# AHCY – Adenosylhomocysteinase in Homo sapiens [P23526] (entries 1 to 285 of 1429)

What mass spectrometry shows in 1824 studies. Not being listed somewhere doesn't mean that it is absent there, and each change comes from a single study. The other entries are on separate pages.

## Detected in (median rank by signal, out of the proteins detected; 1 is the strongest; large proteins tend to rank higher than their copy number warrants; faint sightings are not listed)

* HEK293T cells (Homo sapiens with Severe acute respiratory syndrome coronavirus 2) [#36 of 5200 (1 study)]
* OVSAHO cells [#37 of 5000 (1 study)]
* LS1034 cells [#50 of 7900 (1 study)]
* HEK293 Flp-In cells [#53 of 8400 (1 study)]
* SaOS-2 cells [#44 of 5400 (2 studies, 34 to 54)]
* JeKo-1 cells [#45 of 5500 (1 study)]
* SW1463 cells [#62 of 8600 (1 study)]
* T2 cells [#49 of 4700 (1 study)]
* Flp-In 293 cells [#64 of 7700 (1 study)]
* colorectal cancer organoids [#52 of 4600 (4 studies, 37 to 58)]
* NCI-H660 cells [#76 of 9500 (1 study)]
* H441 cells [#69 of 7600 (3 studies, 30 to 420)]
* JHOC-5 cells [#70 of 6900 (2 studies, 38 to 100)]
* patient-derived tumoroids [#71 of 6600 (1 study)]
* HBEC3-KT cells [#63 of 4600 (1 study)]
* choroid plexus organoids [#75 of 6300 (1 study)]
* Huh7 cells (Homo sapiens with MERS coronavirus) [#82 of 6900 (1 study)]
* SW480 cells [#80 of 6500 (9 studies, middle half 62 to 150)]
* germinal vesicle oocytes [#78 of 6000 (1 study)]
* KURAMOCHI cells [#72 of 5100 (1 study)]
* LNCaP AI cells [#84 of 6700 (1 study)]
* A431/CCKBR cells [#61 of 3500 (1 study)]
* pluripotent stem cells [#78 of 5600 (1 study)]
* SCC61 cells [#60 of 3300 (1 study)]
* BLM cells [#93 of 7700 (1 study)]
* 2-cell embryo [#83 of 6100 (1 study)]
* A673 cells [#85 of 5900 (2 studies)]
* SU-DIPGXIII cells [#57 of 2600 (1 study)]
* Huh7 cells (Homo sapiens with SARS coronavirus) [#91 of 6500 (1 study)]
* prostate cancer organoids [#96 of 7100 (1 study)]
* pheochromocytoma cells [#70 of 3600 (1 study)]
* HaCaT cells (Homo sapiens with Human alphaherpesvirus 1) [#89 of 5800 (1 study)]
* SK-N-BE(2) cells [#96 of 6600 (2 studies, 67 to 120)]
* MFM223 and MDA-MB-231 cells [#99 of 6900 (1 study)]
* T-REx-293 cells [#100 of 7100 (2 studies, 85 to 120)]
* NCI-H2030 cells [#90 of 5600 (2 studies, 82 to 97)]
* LS180 cells [#130 of 11000 (1 study)]
* HepAD38 cells [#84 of 4400 (1 study)]
* RCC4 cells [#100 of 6300 (1 study)]
* OE19 cells [#74 of 3200 (1 study)]
* HEK293A cells [#86 of 4400 (1 study)]
* bladder cancer cell lines [#91 of 4900 (1 study)]
* SNU-C5 cells (Homo sapiens with Escherichia coli) [#130 of 9100 (1 study)]
* H1299 cells [#110 of 7300 (3 studies, 90 to 120)]
* LNCaP cells [#94 of 5000 (8 studies, middle half 72 to 130)]
* Ewing sarcoma cells [#110 of 7300 (1 study)]
* OECM-1 cells [#110 of 6700 (1 study)]
* pancreatic cancer cell lines [#80 of 3500 (1 study)]
* NLF cells [#81 of 3600 (1 study)]
* A431 cells [#110 of 6200 (4 studies, 8 to 140)]
* SK-MEL-2 cells [#110 of 6600 (1 study)]
* pancreatic β-like cell spheroids [#66 of 2400 (1 study)]
* gastric tumor tissue [#53 of 1500 (1 study)]
* Caco-2 cells [#93 of 4500 (7 studies, 12 to 120)]
* SCC13 cells [#92 of 4400 (1 study)]
* ovarian clear cell carcinoma cells [#110 of 6100 (1 study)]
* iPSC-derived retinal pigment epithelium [#120 of 7600 (1 study)]
* HUVEC-CS cells [#110 of 5900 (1 study)]
* BT-20 cells [#110 of 6000 (2 studies, 87 to 130)]
* SNU-C5 cells [#130 of 8000 (1 study)]
* NCI-H1975 cells [#110 of 5500 (2 studies, 85 to 130)]
* epithelial cells [#77 of 2900 (1 study)]
* glioma stem cells [#120 of 7000 (3 studies, 100 to 130)]
* COR-L24 cells [#140 of 8500 (1 study)]
* KM12C cells [#120 of 6800 (1 study)]
* EGI-1 cells [#110 of 5800 (1 study)]
* N/TERT keratinocytes [#100 of 4700 (1 study)]
* HepG2 cells [#110 of 5700 (22 studies, middle half 71 to 170)]
* MCF7 and T47D cells [#130 of 7400 (1 study)]
* BxPC-3 cells [#79 of 2800 (4 studies, 75 to 120)]
* A1847 cells [#99 of 4400 (1 study)]
* colon cancer cells [#120 of 6100 (1 study)]
* SKOV3-IP1 cells [#120 of 6300 (1 study)]
* MEL202 R625G-DEG cells [#130 of 7900 (1 study)]
* EA.hy926 cells [#130 of 7900 (2 studies, 120 to 150)]
* MOLT-4 cells [#110 of 5600 (2 studies, 91 to 140)]
* DU145 cells [#120 of 6200 (2 studies)]
* cultured cancer cells [#140 of 8300 (1 study)]
* PC-3 cells [#110 of 5200 (11 studies, middle half 90 to 160)]
* A549 cells (Homo sapiens with Influenza A virus) [#130 of 7100 (4 studies, 97 to 320)]
* SW620 cells [#110 of 5000 (6 studies, 57 to 200)]
* LM2 cells [#130 of 7400 (1 study)]
* lymphoma cell lines [#150 of 9100 (1 study)]
* UPMM3 cells [#88 of 3200 (1 study)]
* 293T cells (Homo sapiens with Severe acute respiratory syndrome coronavirus 2) [#140 of 7600 (1 study)]
* SK-MEL-147 cells [#140 of 8000 (1 study)]
* T24 cells [#100 of 4400 (4 studies, 70 to 320)]
* WaGa cells (Homo sapiens with Merkel cell polyomavirus) [#100 of 4200 (1 study)]
* A549 cells [#120 of 6100 (32 studies, middle half 110 to 190)]
* podocytes [#82 of 2700 (2 studies, 75 to 89)]
* HT-29 cells [#140 of 7100 (6 studies, 34 to 990)]
* GSC456 glioblastoma stem cells [#140 of 7000 (1 study)]
* lentoid bodies [#150 of 8700 (1 study)]
* Ewing sarcoma xenograft tumors (Homo sapiens with Mus musculus) [#120 of 5600 (1 study)]
* HEL92.1.7 cells [#120 of 5800 (1 study)]
* A2780 cells [#130 of 6100 (4 studies, 84 to 250)]
* 1321N1 cells [#170 of 11000 (1 study)]
* SiHa cells (Homo sapiens with Human papillomavirus type 16) [#100 of 3900 (1 study)]
* K029A cells [#140 of 6600 (1 study)]
* gastric cancer cell lines [#140 of 7500 (1 study)]
* WM239A cells [#140 of 7200 (1 study)]
* MNT-1 cells [#130 of 5800 (2 studies, 48 to 200)]
* NIH:OVCAR-3 cells [#120 of 4900 (1 study)]
* HPDE cells [#84 of 2500 (1 study)]
* HMy2.C1R cells [#150 of 7700 (1 study)]
* IMR-90 cells [#140 of 7500 (1 study)]
* 2102Ep cells [#95 of 3200 (1 study)]
* OCI-Ly1 cells [#150 of 7900 (1 study)]
* NBL-S cells [#110 of 3900 (1 study)]
* UPMM2 cells [#94 of 3000 (1 study)]
* BE(2)-C cells [#130 of 5400 (2 studies, 98 to 160)]
* QBI-293 cells [#140 of 7000 (1 study)]
* triple-negative breast cancer cells [#83 of 2300 (1 study)]
* RD cells [#150 of 7700 (2 studies, 97 to 210)]
* KM12SM cells [#140 of 6700 (1 study)]
* SK-N-BE(2) cells (Homo sapiens with Human alphaherpesvirus 3) [#130 of 5600 (1 study)]
* HAP1 cells [#150 of 7000 (12 studies, middle half 120 to 190)]
* limbal epithelial stem cells [#110 of 4100 (1 study)]
* induced pluripotent stem cells [#150 of 7000 (20 studies, middle half 90 to 270)]
* Huh1 cells [#140 of 5900 (2 studies, 54 to 220)]
* Kasumi-1 cells [#120 of 4500 (3 studies, 120 to 250)]
* IGROV1 cells [#130 of 5200 (1 study)]
* 143B cells [#120 of 4500 (1 study)]
* HCT116 cells [#130 of 5100 (34 studies, middle half 110 to 150)]
* A549-ACE2 cells (Homo sapiens with Severe acute respiratory syndrome-related coronavirus) [#140 of 5700 (1 study)]
* Ramos cells [#120 of 4500 (5 studies, 92 to 130)]
* Caco-2 cells (Homo sapiens with Severe acute respiratory syndrome coronavirus 2) [#130 of 5100 (4 studies, 46 to 140)]
* Huh7 cells [#140 of 6500 (14 studies, middle half 73 to 290)]
* differentiated neural progenitor cells [#140 of 5900 (1 study)]
* RD cells (Homo sapiens with Enterovirus A71) [#92 of 2600 (1 study)]
* A549-ACE2 cells [#140 of 5700 (3 studies, 120 to 230)]
* OCI-AML2 cells [#130 of 5200 (2 studies, 74 to 200)]
* PSN1 cells [#180 of 8900 (1 study)]
* primary hepatocytes [#130 of 4900 (3 studies, 120 to 260)]
* MIA PaCa-2 cells [#130 of 5100 (13 studies, middle half 110 to 160)]
* U1 cells (Homo sapiens with Human immunodeficiency virus 1) [#150 of 6400 (1 study)]
* PeTa cells [#120 of 3700 (1 study)]
* MKL-1 cells (Homo sapiens with Merkel cell polyomavirus) [#120 of 3900 (1 study)]
* A549-ACE2 cells (Homo sapiens with Severe acute respiratory syndrome coronavirus 2) [#140 of 5700 (3 studies, 110 to 240)]
* T47D cells [#130 of 4300 (8 studies, middle half 100 to 160)]
* osteosarcoma cells [#160 of 7100 (1 study)]
* iPSC-derived cardiomyocyte differentiation culture [#130 of 4400 (1 study)]
* CCRF-CEM cells [#120 of 3600 (1 study)]
* H9 embryonic stem cells [#130 of 4600 (1 study)]
* oocytes [#86 of 1900 (1 study)]
* Huh7 cells (Homo sapiens with Severe acute respiratory syndrome coronavirus 2) [#150 of 5900 (2 studies, 140 to 170)]
* U-87 MG cells [#140 of 5200 (4 studies, 47 to 250)]
* iPSC-derived midbrain progenitor cells [#160 of 6700 (1 study)]
* HCC1937 cells [#130 of 4100 (1 study)]
* pancreatic duct-like organoids [#140 of 5200 (2 studies, 93 to 190)]
* AsPC-1 cells [#120 of 4000 (3 studies, 120 to 300)]
* transplanted colon organoids [#140 of 4700 (1 study)]
* VCaP cells [#160 of 6300 (2 studies, 100 to 210)]
* NCI-H1650 cells [#120 of 3300 (1 study)]
* pancreatic cancer cells [#160 of 6300 (3 studies, 79 to 360)]
* medulloblastoma tumor [#180 of 8300 (1 study)]
* A549 cells (Homo sapiens with Influenza B virus) [#150 of 5300 (1 study)]
* hESC-derived organoids [#170 of 7200 (1 study)]
* SD-1 cells [#150 of 5700 (1 study)]
* PC-3 and PC-3M cells [#100 of 2600 (1 study)]
* HCC38 cells [#63 of 960 (1 study)]
* SW480 and SW620 cells [#120 of 3700 (1 study)]
* stem cell-derived cardiomyocyte aggregates [#130 of 4000 (1 study)]
* neural stem cell spheroids [#110 of 2600 (1 study)]
* KM12L4a cells [#160 of 5600 (1 study)]
* keratinocytes [#130 of 4100 (6 studies, 92 to 460)]
* NCI-H292 cells [#93 of 2000 (1 study)]
* mammary epithelial and breast cancer cell lines [#140 of 4300 (1 study)]
* MOLM-13 cells [#140 of 4800 (4 studies, 90 to 280)]
* MKN cells [#98 of 2200 (1 study)]
* 293T cells [#150 of 5400 (2 studies, 140 to 170)]
* PL45 cells [#100 of 2500 (1 study)]
* bone marrow plasma cells [#150 of 4900 (2 studies, 140 to 160)]
* cholangiocytes [#180 of 7500 (1 study)]
* colon organoids [#120 of 3300 (3 studies, 100 to 150)]
* ERα-CALUX cells [#140 of 4700 (1 study)]
* prostate tumor xenograft [#82 of 1500 (1 study)]
* H1792 cells [#110 of 2900 (1 study)]
* SK-N-BE(2)-C cells [#150 of 4700 (1 study)]
* U2OS cells [#150 of 4800 (20 studies, middle half 120 to 260)]
* PANC-1 cells [#160 of 5300 (9 studies, middle half 120 to 210)]
* neural stem cells [#200 of 8400 (2 studies, 160 to 240)]
* KBM-7 cells [#190 of 7500 (1 study)]
* A549-hACE2 cells [#180 of 6700 (1 study)]
* HEK293 cells [#160 of 5300 (54 studies, middle half 120 to 230)]
* OV81.2 cells [#190 of 7200 (1 study)]
* urothelial cells [#190 of 7500 (1 study)]
* 92-1 cells [#120 of 2900 (1 study)]
* A549-hACE2 cells (Homo sapiens with Severe acute respiratory syndrome coronavirus 2) [#180 of 6700 (1 study)]
* trophectoderm-like cells [#210 of 8600 (1 study)]
* 451Lu cells [#140 of 4000 (1 study)]
* mammary xenograft tumor (Homo sapiens with Mus musculus) [#200 of 8100 (1 study)]
* THP-1 macrophages (Homo sapiens with Vaccinia virus) [#190 of 7200 (1 study)]
* SK-MEL-28 cells [#190 of 7000 (2 studies, 180 to 200)]
* NB1 cells [#210 of 8300 (2 studies, 140 to 270)]
* urothelial cells (Homo sapiens with BK polyomavirus) [#200 of 7500 (1 study)]
* Expi293F cells [#130 of 3400 (1 study)]
* ES-2 cells [#160 of 4800 (1 study)]
* ME-1 cells [#170 of 5800 (1 study)]
* OE33 cells [#150 of 4600 (2 studies, 130 to 180)]
* kidney tubules [#160 of 5000 (1 study)]
* 3D intestinal model [#75 of 1100 (1 study)]
* SNU-423 cells [#190 of 6600 (1 study)]
* NT2 cells [#180 of 6100 (2 studies, 130 to 220)]
* HGEK-16 gingival keratinocytes (Homo sapiens with Aggregatibacter aphrophilus with Aggregatibacter actinomycetemcomitans) [#130 of 3300 (1 study)]
* DKFZ-BT40 cells [#170 of 5600 (1 study)]
* SH-SY5Y cells [#200 of 7100 (16 studies, middle half 130 to 290)]
* cerebral organoids [#170 of 5400 (9 studies, middle half 140 to 360)]
* Huh-7 Lunet cells [#120 of 2700 (1 study)]
* Merkel cell carcinoma xenograft tumor (Homo sapiens with Mus musculus) [#240 of 11000 (1 study)]
* C3A cells [#140 of 3400 (1 study)]
* NT2-D1 cells [#160 of 4800 (1 study)]
* ovarian carcinoma [#160 of 4400 (1 study)]
* NCI-H838 cells [#130 of 3100 (1 study)]
* hepatic progenitor cells [#140 of 3400 (1 study)]
* HCC827 cells [#160 of 4500 (2 studies, 110 to 200)]
* A549 cells (Homo sapiens with Simian adenovirus Y25 with Severe acute respiratory syndrome coronavirus 2) [#190 of 6400 (1 study)]
* kidney tubular epithelial cells [#230 of 9200 (1 study)]
* UMRC-2 cells [#120 of 2400 (1 study)]
* blastocyst [#180 of 5800 (1 study)]
* PL-21 cells [#180 of 5700 (1 study)]
* HEK293T cells [#160 of 4700 (50 studies, middle half 130 to 230)]
* SIG-M5 cells [#180 of 5800 (1 study)]
* AGS cells [#170 of 5300 (3 studies, 130 to 200)]
* Hs 766T cells [#120 of 2400 (2 studies)]
* PNT1A cells [#170 of 5300 (1 study)]
* low-grade serous ovarian cancer cells [#140 of 3400 (1 study)]
* LX-2 cells [#200 of 7300 (2 studies, 150 to 260)]
* OKF6/TERT1 cells [#160 of 4100 (1 study)]
* KCNR cells [#220 of 8700 (1 study)]
* RKO cells [#180 of 5200 (9 studies, middle half 160 to 380)]
* JSQ-3 cells [#140 of 3300 (1 study)]
* induced neurons [#190 of 5900 (5 studies, 84 to 1600)]
* SW48 cells [#140 of 3400 (1 study)]
* stem cell-derived cerebral organoids [#180 of 5600 (1 study)]
* MAST109 cells [#230 of 8700 (1 study)]
* HGEK-16 gingival keratinocytes (Homo sapiens with Aggregatibacter aphrophilus) [#140 of 3300 (1 study)]
* honeycomb cyst airway [#150 of 3500 (1 study)]
* HGEK-16 gingival keratinocytes (Homo sapiens with Aggregatibacter actinomycetemcomitans) [#140 of 3300 (1 study)]
* trophoblast stem cells [#180 of 5200 (2 studies, 130 to 230)]
* cartilage chondrocytes [#140 of 3100 (1 study)]
* neural progenitor cells [#190 of 5700 (5 studies, 100 to 260)]
* chronic lymphocytic leukemia cells [#160 of 3800 (3 studies, 130 to 270)]
* SEM cells [#230 of 8100 (1 study)]
* liver metastasis [#210 of 7000 (1 study)]
* medulloblastoma [#220 of 7700 (2 studies, 170 to 270)]
* kidney cortex [#170 of 4600 (2 studies, 160 to 190)]
* Ishikawa cells [#190 of 5400 (2 studies, 87 to 290)]
* SUIT-2 cells [#120 of 2300 (2 studies)]
* enteroids [#200 of 6300 (1 study)]
* TT cells [#230 of 8100 (1 study)]
* ventricular zone [#130 of 2600 (1 study)]
* aortic smooth muscle cells [#190 of 5300 (1 study)]
* SW1990 cells [#220 of 7000 (1 study)]
* H4 neuroglioma cells [#150 of 3500 (1 study)]
* colorectal adenoma [#190 of 5200 (2 studies)]
* Hep3B2.1-7 cells [#210 of 6600 (1 study)]
* Mast97 cells [#240 of 8700 (1 study)]
* kidney tubulointerstitium [#220 of 6800 (1 study)]
* endometrium [#160 of 4000 (1 study)]
* K562 cells [#200 of 5900 (24 studies, middle half 130 to 260)]
* C1R cells [#120 of 2200 (1 study)]
* telencephalic organoids [#200 of 5900 (1 study)]
* ACH-3P cells [#130 of 2600 (1 study)]
* SKM-1 cells [#200 of 6000 (1 study)]
* urothelial tumor cells [#160 of 3700 (1 study)]
* iPSC-derived dopaminergic neurons [#250 of 8800 (1 study)]
* Burkitt lymphoma tumor [#180 of 4900 (1 study)]
* HL-60 cells [#180 of 4600 (6 studies, 78 to 280)]
* embryonic stem cells [#220 of 7100 (6 studies, 110 to 510)]
* H460 cells [#180 of 4800 (2 studies, 81 to 290)]
* cervical squamous cell carcinoma cells [#210 of 6300 (1 study)]
* HD-MB03 cells [#180 of 4300 (2 studies, 130 to 220)]
* HaCaT cells [#130 of 2300 (10 studies, middle half 92 to 170)]
* UM-UC-3 cells [#180 of 4100 (2 studies, 140 to 210)]
* Capan-2 cells [#130 of 2400 (3 studies, 96 to 260)]
* MCF7 cells [#180 of 4200 (37 studies, middle half 130 to 240)]
* iPS cells [#160 of 3400 (5 studies, 130 to 200)]
* UPMD2 cells [#160 of 3200 (1 study)]
* A-498 cells [#200 of 5300 (2 studies)]
* tubulointerstitium [#99 of 1300 (1 study)]
* OMM2.3 cells [#160 of 3300 (1 study)]
* giant cell tumor of bone cells [#230 of 7000 (1 study)]
* ovarian tumor [#240 of 7300 (3 studies, 180 to 240)]
* MEG-01 cells [#240 of 7300 (2 studies, 200 to 280)]